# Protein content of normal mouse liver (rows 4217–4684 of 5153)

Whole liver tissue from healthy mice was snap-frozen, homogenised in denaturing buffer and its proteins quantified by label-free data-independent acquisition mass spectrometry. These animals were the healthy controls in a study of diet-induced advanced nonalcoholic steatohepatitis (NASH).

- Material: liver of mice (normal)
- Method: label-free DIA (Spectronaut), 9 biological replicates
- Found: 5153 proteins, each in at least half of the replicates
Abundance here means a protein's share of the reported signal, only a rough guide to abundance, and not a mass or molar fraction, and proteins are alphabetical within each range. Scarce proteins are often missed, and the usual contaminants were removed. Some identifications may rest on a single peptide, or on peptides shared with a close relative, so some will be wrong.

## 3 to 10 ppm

| gene | protein |
| --- | --- |
| Aaas | Aladin |
| Aak1 | AP2-associated protein kinase 1 |
| Aamdc | Mth938 domain-containing protein |
| Aasdhppt | L-aminoadipate-semialdehyde dehydrogenase-phosphopantetheinyl transferase |
| Abca1 | Phospholipid-transporting ATPase ABCA1 |
| Abcc9 | ATP-binding cassette sub-family C member 9 |
| Abcd4 | Lysosomal cobalamin transporter ABCD4 |
| Abcg8 | ATP-binding cassette sub-family G member 8 |
| Abi1 | Abl interactor 1 |
| Acap2 | Arf-GAP with coiled-coil, ANK repeat and PH domain-containing protein 2 |
| Actr10 | Actin-related protein 10 |
| Adck1 | AarF domain-containing protein kinase 1 |
| Adgrl2 | Adhesion G protein-coupled receptor L2 |
| Adprh | ADP-ribosylhydrolase ARH1 |
| Aga | N(4)-(beta-N-acetylglucosaminyl)-L-asparaginase |
| Agfg1 | Arf-GAP domain and FG repeat-containing protein 1 |
| Agrn | Agrin |
| Ahctf1 | Protein ELYS |
| Akap13 | A-kinase anchor protein 13 |
| Alg12 | Dol-P-Man:Man(7)GlcNAc(2)-PP-Dol alpha-1,6-mannosyltransferase |
| Alg3 | Dol-P-Man:Man(5)GlcNAc(2)-PP-Dol alpha-1,3-mannosyltransferase |
| Als2cl | ALS2 C-terminal-like protein |
| Angptl3 | Angiopoietin-related protein 3 |
| Ankle2 | Ankyrin repeat and LEM domain-containing protein 2 |
| Apod | Apolipoprotein D |
| Appl2 | DCC-interacting protein 13-beta |
| Aqr | RNA helicase aquarius |
| Arfgap3 | ADP-ribosylation factor GTPase-activating protein 3 |
| Arhgap18 | Rho GTPase-activating protein 18 |
| Arhgap35 | Rho GTPase-activating protein 35 |
| Arhgap42 | Rho GTPase-activating protein 42 |
| Armc10 | Armadillo repeat-containing protein 10 |
| Ascc1 | Activating signal cointegrator 1 complex subunit 1 |
| Ascc3 | Activating signal cointegrator 1 complex subunit 3 |
| Ate1 | Arginyl-tRNA--protein transferase 1 |
| Atp6v0a2 | V-type proton ATPase 116 kDa subunit a 2 |
| Atp9a | Probable phospholipid-transporting ATPase IIA |
| Atp9b | Probable phospholipid-transporting ATPase IIB |
| Aven | Cell death regulator Aven |
| B4galt1 | Beta-1,4-galactosyltransferase 1 |
| Bak1 | Bcl-2 homologous antagonist/killer |
| Baz1b | Tyrosine-protein kinase BAZ1B |
| Bcas3 | BCAS3 microtubule associated cell migration factor |
| Bin2 | Bridging integrator 2 |
| Birc6 | Dual E2 ubiquitin-conjugating enzyme/E3 ubiquitin-protein ligase BIRC6 |
| Bloc1s3 | Biogenesis of lysosome-related organelles complex 1 subunit 3 |
| Bloc1s4 | Biogenesis of lysosome-related organelles complex 1 subunit 4 |
| Bloc1s5 | Biogenesis of lysosome-related organelles complex 1 subunit 5 |
| Bltp3b | Bridge-like lipid transfer protein family member 3B |
| Bnip3 | BCL2/adenovirus E1B 19 kDa protein-interacting protein 3 |
| Brcc3 | Lys-63-specific deubiquitinase BRCC36 |
| Brd4 | Bromodomain-containing protein 4 |
| Brix1 | Ribosome biogenesis protein BRX1 homolog |
| Bysl | Bystin |
| C1galt1 | Glycoprotein-N-acetylgalactosamine 3-beta-galactosyltransferase 1 |
| C1galt1c1 | C1GALT1-specific chaperone 1 |
| C1qa | Complement C1q subcomponent subunit A |
| C1qb | Complement C1q subcomponent subunit B |
| C2cd2l | Phospholipid transfer protein C2CD2L |
| Cacul1 | CDK2-associated and cullin domain-containing protein 1 |
| Calcrl | Calcitonin gene-related peptide type 1 receptor |
| Capn7 | Calpain-7 |
| Ccdc12 | Coiled-coil domain-containing protein 12 |
| Ccdc9 | Coiled-coil domain-containing protein 9 |
| Ccdc90b | Coiled-coil domain-containing protein 90B, mitochondrial |
| Cd59a | CD59A glycoprotein |
| Cd74 | H-2 class II histocompatibility antigen gamma chain |
| Cdh13 | Cadherin-13 |
| Cdh5 | Cadherin-5 |
| Cdk6 | Cyclin-dependent kinase 6 |
| Cdk7 | Cyclin-dependent kinase 7 |
| Chchd6 | MICOS complex subunit Mic25 |
| Chka | Choline kinase alpha |
| Chmp1a | Charged multivesicular body protein 1a |
| Ckap4 | Cytoskeleton-associated protein 4 |
| Clasp1 | CLIP-associating protein 1 |
| Clasp2 | CLIP-associating protein 2 |
| Clcn4 | H(+)/Cl(-) exchange transporter 4 |
| Clip1 | CAP-Gly domain-containing linker protein 1 |
| Clns1a | Methylosome subunit pICln |
| Cnot10 | CCR4-NOT transcription complex subunit 10 |
| Cnot11 | CCR4-NOT transcription complex subunit 11 |
| Cog1 | Conserved oligomeric Golgi complex subunit 1 |
| Cog2 | Conserved oligomeric Golgi complex subunit 2 |
| Cog3 | Conserved oligomeric Golgi complex subunit 3 |
| Cog4 | Conserved oligomeric Golgi complex subunit 4 |
| Cog6 | Conserved oligomeric Golgi complex subunit 6 |
| Commd5 | COMM domain-containing protein 5 |
| Coq8b | Atypical kinase COQ8B, mitochondrial |
| Cox17 | Cytochrome c oxidase copper chaperone |
| Cox7a1 | Cytochrome c oxidase subunit 7A1, mitochondrial |
| Cpd | Carboxypeptidase D |
| Cpsf4 | Cleavage and polyadenylation specificity factor subunit 4 |
| Cradd | Death domain-containing protein CRADD |
| Crebbp | Histone lysine acetyltransferase CREBBP |
| Csf1r | Macrophage colony-stimulating factor 1 receptor |
| Csnk1g3 | Casein kinase I isoform gamma-3 |
| Csrp2 | Cysteine and glycine-rich protein 2 |
| Cstf3 | Cleavage stimulation factor subunit 3 |
| Ctdp1 | RNA polymerase II subunit A C-terminal domain phosphatase |
| Ctps1 | CTP synthase 1 |
| Ctps2 | CTP synthase 2 |
| Ctu1 | Cytoplasmic tRNA 2-thiolation protein 1 |
| Cwc27 | Spliceosome-associated protein CWC27 homolog |
| Cyb5r1 | NADH-cytochrome b5 reductase 1 |
| Cyp2u1 | Cytochrome P450 2U1 |
| Cyria | CYFIP-related Rac1 interactor A |
| D2hgdh | D-2-hydroxyglutarate dehydrogenase, mitochondrial |
| Daam1 | Disheveled-associated activator of morphogenesis 1 |
| Daglb | Diacylglycerol lipase-beta |
| Dalrd3 | DALR anticodon-binding domain-containing protein 3 |
| Dcun1d2 | DCN1-like protein 2 |
| Ddhd2 | Triacylglycerol hydrolase DDHD2 |
| Ddx18 | ATP-dependent RNA helicase DDX18 |
| Ddx41 | Probable ATP-dependent RNA helicase DDX41 |
| Dennd4c | DENN domain-containing protein 4C |
| Diaph2 | Protein diaphanous homolog 2 |
| Dnajc10 | DnaJ homolog subfamily C member 10 |
| Dnajc2 | DnaJ homolog subfamily C member 2 |
| Dnajc8 | DnaJ homolog subfamily C member 8 |
| Dnmt1 | DNA (cytosine-5)-methyltransferase 1 |
| Dohh | Deoxyhypusine hydroxylase |
| Dpf2 | Zinc finger protein ubi-d4 |
| Dph2 | 2-(3-amino-3-carboxypropyl)histidine synthase subunit 2 |
| Dysf | Dysferlin |
| Eepd1 | Endonuclease/exonuclease/phosphatase family domain-containing protein 1 |
| Ehbp1l1 | EH domain-binding protein 1-like protein 1 |
| Eloa | Elongin-A |
| Elovl6 | Very long chain fatty acid elongase 6 |
| Elp2 | Elongator complex protein 2 |
| Eml3 | Echinoderm microtubule-associated protein-like 3 |
| Endod1 | Endonuclease domain-containing 1 protein |
| Engase | Cytosolic endo-beta-N-acetylglucosaminidase |
| Entpd1 | Ectonucleoside triphosphate diphosphohydrolase 1 |
| Entpd8 | Ectonucleoside triphosphate diphosphohydrolase 8 |
| Epdr1 | Mammalian ependymin-related protein 1 |
| Epn2 | Epsin-2 |
| Eri3 | ERI1 exoribonuclease 3 |
| Evi5 | Ecotropic viral integration site 5 protein |
| Exoc3 | Exocyst complex component 3 |
| Exoc5 | Exocyst complex component 5 |
| F11 | Coagulation factor XI |
| F13b | Coagulation factor XIII B chain |
| F5 | Coagulation factor V |
| Fabp7 | Fatty acid-binding protein, brain |
| Faim | Fas apoptotic inhibitory molecule 1 |
| Fam91a1 | Protein FAM91A1 |
| Fas | Tumor necrosis factor receptor superfamily member 6 |
| Fbxo21 | F-box only protein 21 |
| Fbxo4 | F-box only protein 4 |
| Fbxo7 | F-box only protein 7 |
| Fcer1g | High affinity immunoglobulin epsilon receptor subunit gamma |
| Fen1 | Flap endonuclease 1 |
| Fmr1 | Fragile X messenger ribonucleoprotein 1 |
| Fnbp1 | Formin-binding protein 1 |
| Focad | Focadhesin |
| Fpgs | Folylpolyglutamate synthase, mitochondrial |
| Frmd8 | FERM domain-containing protein 8 |
| Fto | Alpha-ketoglutarate-dependent dioxygenase FTO |
| Fundc2 | FUN14 domain-containing protein 2 |
| Gabarapl2 | Gamma-aminobutyric acid receptor-associated protein-like 2 |
| Gabbr2 | Gamma-aminobutyric acid type B receptor subunit 2 |
| Galnt1 | Polypeptide N-acetylgalactosaminyltransferase 1 |
| Gatad2b | Transcriptional repressor p66-beta |
| Gbp2 | Guanylate-binding protein 2 |
| Gcc2 | GRIP and coiled-coil domain-containing protein 2 |
| Git2 | ARF GTPase-activating protein GIT2 |
| Gla | Alpha-galactosidase A |
| Gls | Glutaminase kidney isoform, mitochondrial |
| Gnb4 | Guanine nucleotide-binding protein subunit beta-4 |
| Gnl3l | Guanine nucleotide-binding protein-like 3-like protein |
| Gon7 | EKC/KEOPS complex subunit GON7 |
| Gpr89 | Golgi pH regulator |
| Gprin3 | G protein-regulated inducer of neurite outgrowth 3 |
| Gramd2b | GRAM domain-containing protein 2B |
| Gtf2a2 | Transcription initiation factor IIA subunit 2 |
| Gucy1a1 | Guanylate cyclase soluble subunit alpha-1 |
| Gucy1b1 | Guanylate cyclase soluble subunit beta-1 |
| Hcls1 | Hematopoietic lineage cell-specific protein |
| Hexim1 | Protein HEXIM1 |
| Hgfac | Hepatocyte growth factor activator serine protease |
| Hikeshi | Protein Hikeshi |
| Hk3 | Hexokinase-3 |
| Hnf1a | Hepatocyte nuclear factor 1-alpha |
| Hsdl1 | Inactive hydroxysteroid dehydrogenase-like protein 1 |
| Htt | Huntingtin |
| Hycc2 | Hyccin 2 |
| Ibtk | Inhibitor of Bruton tyrosine kinase |
| Icmt | Protein-S-isoprenylcysteine O-methyltransferase |
| Ifih1 | Interferon-induced helicase C domain-containing protein 1 |
| Igf2r | Cation-independent mannose-6-phosphate receptor |
| Igfbp2 | Insulin-like growth factor-binding protein 2 |
| Igfbp4 | Insulin-like growth factor-binding protein 4 |
| Inpp5b | Type II inositol 1,4,5-trisphosphate 5-phosphatase |
| Inpp5d | Phosphatidylinositol 3,4,5-trisphosphate 5-phosphatase 1 |
| IntS13 | Integrator complex subunit 13 |
| Ints3 | Integrator complex subunit 3 |
| Ints7 | Integrator complex subunit 7 |
| Ipo8 | Importin-8 |
| Irf2bp2 | Interferon regulatory factor 2-binding protein 2 |
| Irf6 | Interferon regulatory factor 6 |
| Itga3 | Integrin alpha-3 |
| Itga8 | Integrin alpha-8 |
| Itgal | Integrin alpha-L |
| Itgav | Integrin alpha-V |
| Itprid2 | Protein ITPRID2 |
| Jtb | Protein JTB |
| Kcmf1 | E3 ubiquitin-protein ligase KCMF1 |
| Klhdc7a | Kelch domain-containing protein 7A |
| Kpna4 | Importin subunit alpha-3 |
| Kptn | KICSTOR complex protein kaptin |
| Ktn1 | Kinectin |
| Larp7 | La-related protein 7 |
| Lbp | Lipopolysaccharide-binding protein |
| Lig3 | DNA ligase 3 |
| Limd1 | LIM domain-containing protein 1 |
| Lipc | Hepatic triacylglycerol lipase |
| Lipt2 | Octanoyl-[acyl-carrier-protein]:protein N-octanoyltransferase LIPT2, mitochondrial |
| Lmbrd2 | G-protein coupled receptor-associated protein LMBRD2 |
| Ltn1 | E3 ubiquitin-protein ligase listerin |
| Lyrm7 | Complex III assembly factor LYRM7 |
| Maea | E3 ubiquitin-protein transferase MAEA |
| Map1s | Microtubule-associated protein 1S |
| Map3k20 | Mitogen-activated protein kinase kinase kinase 20 |
| Map4k5 | Mitogen-activated protein kinase kinase kinase kinase 5 |
| Mapkap1 | Target of rapamycin complex 2 subunit MAPKAP1 |
| Mark2 | Serine/threonine-protein kinase MARK2 |
| Mark3 | MAP/microtubule affinity-regulating kinase 3 |
| Me2 | NAD-dependent malic enzyme, mitochondrial |
| Met | Hepatocyte growth factor receptor |
| Mettl13 | eEF1A lysine and N-terminal methyltransferase |
| Mettl16 | RNA N(6)-adenosine-methyltransferase METTL16 |
| Mfap1a/Mfap1b | Microfibrillar-associated protein 1A |
| Mff | Mitochondrial fission factor |
| Mfge8 | Lactadherin |
| Mib1 | E3 ubiquitin-protein ligase MIB1 |
| Mink1 | Misshapen-like kinase 1 |
| Minpp1 | Multiple inositol polyphosphate phosphatase 1 |
| Mios | GATOR2 complex protein MIOS |
| Mpeg1 | Macrophage-expressed gene 1 protein |
| Mpo | Myeloperoxidase |
| Mrpl32 | Large ribosomal subunit protein bL32m |
| Mrpl35 | Large ribosomal subunit protein bL35m |
| Mrps12 | Small ribosomal subunit protein uS12m |
| Msto1 | Protein misato homolog 1 |
| Mt2 | Metallothionein-2 |
| Mtmr1 | Phosphatidylinositol-3-phosphate phosphatase MTMR1 |
| Mtmr10 | Myotubularin-related protein 10 |
| Mtmr14 | Phosphatidylinositol-3,5-bisphosphate 3-phosphatase MTMR14 |
| Mtr | Methionine synthase |
| Myof | Myoferlin |
| Myorg | Myogenesis-regulating glycosidase |
| Naa16 | N-alpha-acetyltransferase 16, NatA auxiliary subunit |
| Naa35 | N-alpha-acetyltransferase 35, NatC auxiliary subunit |
| Ncbp3 | Nuclear cap-binding protein subunit 3 |
| Ncoa5 | Nuclear receptor coactivator 5 |
| Nelfb | Negative elongation factor B |
| Nelfcd | Negative elongation factor D |
| Nfkb1 | Nuclear factor NF-kappa-B p105 subunit |
| Niban2 | Protein Niban 2 |
| Nmd3 | 60S ribosomal export protein NMD3 |
| Nosip | Nitric oxide synthase-interacting protein |
| Ntpcr | Cancer-related nucleoside-triphosphatase homolog |
| Nup133 | Nuclear pore complex protein Nup133 |
| Nup160 | Nuclear pore complex protein Nup160 |
| Nup43 | Nucleoporin Nup43 |
| Nup50 | Nuclear pore complex protein Nup50 |
| Oga | Protein O-GlcNAcase |
| Paf1 | RNA polymerase II-associated factor 1 homolog |
| Pakap | PALM2-AKAP2 fusion protein |
| Pald1 | Paladin |
| Parn | Poly(A)-specific ribonuclease PARN |
| Pars2 | Probable proline--tRNA ligase, mitochondrial |
| Pcmtd2 | Protein-L-isoaspartate O-methyltransferase domain-containing protein 2 |
| Peak1 | Inactive tyrosine-protein kinase PEAK1 |
| Pecam1 | Platelet endothelial cell adhesion molecule |
| Pex39 | Peroxisomal biogenesis factor 39 |
| Pfkp | ATP-dependent 6-phosphofructokinase, platelet type |
| Pglyrp2 | N-acetylmuramoyl-L-alanine amidase |
| Phactr4 | Phosphatase and actin regulator 4 |
| Phgdh | D-3-phosphoglycerate dehydrogenase |
| Phykpl | 5-phosphohydroxy-L-lysine phospho-lyase |
| Pi4k2a | Phosphatidylinositol 4-kinase type 2-alpha |
| Pik3c3 | Phosphatidylinositol 3-kinase catalytic subunit type 3 |
| Pin1 | Peptidyl-prolyl cis-trans isomerase NIMA-interacting 1 |
| Pithd1 | PITH domain-containing protein 1 |
| Pja1 | E3 ubiquitin-protein ligase Praja-1 |
| Plcb3 | 1-phosphatidylinositol 4,5-bisphosphate phosphodiesterase beta-3 |
| Plekha7 | Pleckstrin homology domain-containing family A member 7 |
| Pllp | Plasmolipin |
| Plod1 | Procollagen-lysine,2-oxoglutarate 5-dioxygenase 1 |
| Plscr3 | Phospholipid scramblase 3 |
| Pml | Protein PML |
| Poglut1 | Protein O-glucosyltransferase 1 |
| Polr2g | DNA-directed RNA polymerase II subunit RPB7 |
| Ppp1r12c | Protein phosphatase 1 regulatory subunit 12C |
| Ppp1r21 | Protein phosphatase 1 regulatory subunit 21 |
| Ppp1r8 | Nuclear inhibitor of protein phosphatase 1 |
| Ppp2r1b | Serine/threonine-protein phosphatase 2A 65 kDa regulatory subunit A beta isoform |
| Ppp4r1 | Serine/threonine-protein phosphatase 4 regulatory subunit 1 |
| Ppp6r1 | Serine/threonine-protein phosphatase 6 regulatory subunit 1 |
| Ppwd1 | Peptidylprolyl isomerase domain and WD repeat-containing protein 1 |
| Prex1 | Phosphatidylinositol 3,4,5-trisphosphate-dependent Rac exchanger 1 protein |
| Prkca | Protein kinase C alpha type |
| Prkci | Protein kinase C iota type |
| Prkd2 | Serine/threonine-protein kinase D2 |
| Prkd3 | Serine/threonine-protein kinase D3 |
| Pros1 | Vitamin K-dependent protein S |
| Prpf38a | Pre-mRNA-splicing factor 38A |
| Prpf38b | Pre-mRNA-splicing factor 38B |
| Psd3 | PH and SEC7 domain-containing protein 3 |
| Psmg3 | Proteasome assembly chaperone 3 |
| Ptk2b | Protein-tyrosine kinase 2-beta |
| Ptpn12 | Tyrosine-protein phosphatase non-receptor type 12 |
| Ptprc | Receptor-type tyrosine-protein phosphatase C |
| Ptprf | Receptor-type tyrosine-protein phosphatase F |
| Ptprg | Receptor-type tyrosine-protein phosphatase gamma |
| Pus10 | tRNA pseudouridine synthase Pus10 |
| Pwp1 | Periodic tryptophan protein 1 homolog |
| Rabep1 | Rab GTPase-binding effector protein 1 |
| Rabgef1 | Rab5 GDP/GTP exchange factor |
| Rbbp6 | E3 ubiquitin-protein ligase RBBP6 |
| Rbm10 | RNA-binding protein 10 |
| Rbm22 | Pre-mRNA-splicing factor RBM22 |
| Rbm26 | RNA-binding protein 26 |
| Rbm42 | RNA-binding protein 42 |
| Reps2 | RalBP1-associated Eps domain-containing protein 2 |
| Rhoc | Rho-related GTP-binding protein RhoC |
| Rhod | Rho-related GTP-binding protein RhoD |
| Rmc1 | Regulator of MON1-CCZ1 complex |
| Rnf121 | E3 ubiquitin ligase Rnf121 |
| Rnf123 | E3 ubiquitin-protein ligase RNF123 |
| Rnf20 | E3 ubiquitin-protein ligase BRE1A |
| Rnf214 | RING finger protein 214 |
| Rpa3 | Replication protein A 14 kDa subunit |
| Rpap3 | RNA polymerase II-associated protein 3 |
| Rpp25l | Ribonuclease P protein subunit p25-like protein |
| Rps6ka3 | Ribosomal protein S6 kinase alpha-3 |
| Rps6kb1 | Ribosomal protein S6 kinase beta-1 |
| Rps6kb2 | Ribosomal protein S6 kinase beta-2 |
| Rrm1 | Ribonucleoside-diphosphate reductase large subunit |
| Rrp12 | RRP12-like protein |
| Rrp9 | U3 small nucleolar RNA-interacting protein 2 |
| Rxra | Retinoic acid receptor RXR-alpha |
| Sart1 | U4/U6.U5 tri-snRNP-associated protein 1 |
| Sbf1 | Myotubularin-related protein 5 |
| Sdcbp | Syntenin-1 |
| Sdhaf1 | Succinate dehydrogenase assembly factor 1, mitochondrial |
| Sec22a | Vesicle-trafficking protein SEC22a |
| Serpina6 | Corticosteroid-binding globulin |
| Serpinb8 | Serpin B8 |
| Serpinf1 | Pigment epithelium-derived factor |
| Sh3d19 | SH3 domain-containing protein 19 |
| Shc1 | SHC-transforming protein 1 |
| Slc17a2 | Sodium-dependent phosphate transport protein 3 |
| Slc25a40 | Mitochondrial glutathione transporter SLC25A40 |
| Slc44a2 | Choline transporter-like protein 2 |
| Slc7a6os | Probable RNA polymerase II nuclear localization protein SLC7A6OS |
| Slk | STE20-like serine/threonine-protein kinase |
| Smarca2 | SWI/SNF-related matrix-associated actin-dependent regulator of chromatin subfamily A member 2 |
| Smndc1 | Survival of motor neuron-related-splicing factor 30 |
| Smoc1 | SPARC-related modular calcium-binding protein 1 |
| Snapin | SNARE-associated protein Snapin |
| Snx18 | Sorting nexin-18 |
| Snx7 | Sorting nexin-7 |
| Sp100 | Nuclear autoantigen Sp-100 |
| Spag7 | Sperm-associated antigen 7 |
| Spart | Spartin |
| Spg11 | Spatacsin |
| Spg21 | Maspardin |
| Sptlc1 | Serine palmitoyltransferase 1 |
| Sra1 | Steroid receptor RNA activator 1 |
| Srbd1 | S1 RNA-binding domain-containing protein 1 |
| Srgap2 | SLIT-ROBO Rho GTPase-activating protein 2 |
| Srpk1 | SRSF protein kinase 1 |
| Srxn1 | Sulfiredoxin-1 |
| St3gal4 | CMP-N-acetylneuraminate-beta-galactosamide-alpha-2,3-sialyltransferase 4 |
| Stag2 | Cohesin subunit SA-2 |
| Stam2 | Signal transducing adapter molecule 2 |
| Stat6 | Signal transducer and transcription activator 6 |
| Stk16 | Serine/threonine-protein kinase 16 |
| Stk38l | Serine/threonine-protein kinase 38-like |
| Stmn1 | Stathmin |
| Stx16 | Syntaxin-16 |
| Stx18 | Syntaxin-18 |
| Stxbp5 | Syntaxin-binding protein 5 |
| Supt6h | Transcription elongation factor SPT6 |
| Sympk | Symplekin |
| Tbc1d2b | TBC1 domain family member 2B |
| Tbc1d5 | TBC1 domain family member 5 |
| Tbc1d9b | TBC1 domain family member 9B |
| Tbcd | Tubulin-specific chaperone D |
| Tbce | Tubulin-specific chaperone E |
| Tbl1xr1 | F-box-like/WD repeat-containing protein TBL1XR1 |
| Tbl3 | Transducin beta-like protein 3 |
| Tcn2 | Transcobalamin-2 |
| Tcof1 | Treacle protein |
| Tdrd7 | Tudor domain-containing protein 7 |
| Tfb1m | Dimethyladenosine transferase 1, mitochondrial |
| Tfrc | Transferrin receptor protein 1 |
| Tgfb1i1 | Transforming growth factor beta-1-induced transcript 1 protein |
| Thoc6 | THO complex subunit 6 homolog |
| Tiam2 | Rho guanine nucleotide exchange factor TIAM2 |
| Timm17a | Mitochondrial import inner membrane translocase subunit Tim17-A |
| Tmcc1 | Transmembrane and coiled-coil domains protein 1 |
| Tmem222 | Transmembrane protein 222 |
| Tmem260 | Protein O-mannosyl-transferase TMEM260 |
| Tmem263 | Transmembrane protein 263 |
| Tmprss6 | Transmembrane protease serine 6 |
| Tnc | Tenascin |
| Tox4 | TOX high mobility group box family member 4 |
| Tpcn1 | Two pore calcium channel protein 1 |
| Tpd52l1 | Tumor protein D53 |
| Tpst2 | Protein-tyrosine sulfotransferase 2 |
| Trappc9 | Trafficking protein particle complex subunit 9 |
| Trir | Telomerase RNA component interacting RNase |
| Trmt10c | tRNA methyltransferase 10 homolog C |
| Trmt5 | tRNA (guanine(37)-N(1))-methyltransferase |
| Tsc1 | Hamartin |
| Tsen34 | tRNA-splicing endonuclease subunit Sen34 |
| Tsr1 | Pre-rRNA-processing protein TSR1 homolog |
| Ttc19 | Tetratricopeptide repeat protein 19, mitochondrial |
| Ttc9c | Tetratricopeptide repeat protein 9C |
| Tubb1 | Tubulin beta-1 chain |
| Tut7 | Terminal uridylyltransferase 7 |
| Ubap2 | Ubiquitin-associated protein 2 |
| Ube2b | Ubiquitin-conjugating enzyme E2 B |
| Ube2f | NEDD8-conjugating enzyme UBE2F |
| Ube3c | Ubiquitin-protein ligase E3C |
| Ubqln2 | Ubiquilin-2 |
| Unc45a | Protein unc-45 homolog A |
| Usp30 | Ubiquitin carboxyl-terminal hydrolase 30 |
| Usp8 | Ubiquitin carboxyl-terminal hydrolase 8 |
| Vps13a | Intermembrane lipid transfer protein VPS13A |
| Vps33a | Vacuolar protein sorting-associated protein 33A |
| Vps37a | Vacuolar protein sorting-associated protein 37A |
| Vps37c | Vacuolar protein sorting-associated protein 37C |
| Vps39 | Vam6/Vps39-like protein |
| Vps45 | Vacuolar protein sorting-associated protein 45 |
| Vps53 | Vacuolar protein sorting-associated protein 53 homolog |
| Wars2 | Tryptophan--tRNA ligase, mitochondrial |
| Wdr18 | WD repeat-containing protein 18 |
| Wdr43 | WD repeat-containing protein 43 |
| Wdr73 | Integrator complex assembly factor WDR73 |
| Wdtc1 | WD and tetratricopeptide repeats protein 1 |
| Wipi2 | WD repeat domain phosphoinositide-interacting protein 2 |
| Wnk1 | Serine/threonine-protein kinase WNK1 |
| Xab2 | Pre-mRNA-splicing factor SYF1 |
| Ylpm1 | YLP motif-containing protein 1 |
| Ypel5 | Protein yippee-like 5 |
| Ythdf2 | YTH domain-containing family protein 2 |
| Yy1 | Transcriptional repressor protein YY1 |
| Zbtb20 | Zinc finger and BTB domain-containing protein 20 |
| Zc3h11a | Zinc finger CCCH domain-containing protein 11A |
| Zc3h14 | Zinc finger CCCH domain-containing protein 14 |
| Zc3h4 | Zinc finger CCCH domain-containing protein 4 |
| Zc3hc1 | Zinc finger C3HC-type protein 1 |
| Zfand1 | AN1-type zinc finger protein 1 |
| Zfand2b | AN1-type zinc finger protein 2B |
| Zfpl1 | Zinc finger protein-like 1 |
| Zfyve19 | Abscission/NoCut checkpoint regulator |
| Znf598 | E3 ubiquitin-protein ligase ZNF598 |
| Zng1 | Zinc-regulated GTPase metalloprotein activator 1 |
| Znrd2 | Protein ZNRD2 |
| Zpr1 | Zinc finger protein ZPR1 |

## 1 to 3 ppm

| symbol | name |
| --- | --- |
| Gpc4 | Glypican-4 |
| Hlcs | Biotin--protein ligase |
| Trmt61a | tRNA (adenine(58)-N(1))-methyltransferase catalytic subunit TRMT61A |